# PCCB (Propionyl-CoA carboxylase beta chain, mitochondrial) in Felis catus [A0ABI7ZH36]

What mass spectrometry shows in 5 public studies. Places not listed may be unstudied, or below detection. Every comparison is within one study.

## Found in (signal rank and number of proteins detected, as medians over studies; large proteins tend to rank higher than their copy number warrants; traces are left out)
* renal cortex [#120 of 2600 (1 study)]
* renal medulla [#200 of 2400 (1 study)]
* heart [#250 of 530 (1 study)]
* oocytes [#680 of 3200 (1 study)]
* brain [#590 of 1300 (1 study)]
* skeletal muscle [#1000 of 2100 (1 study)]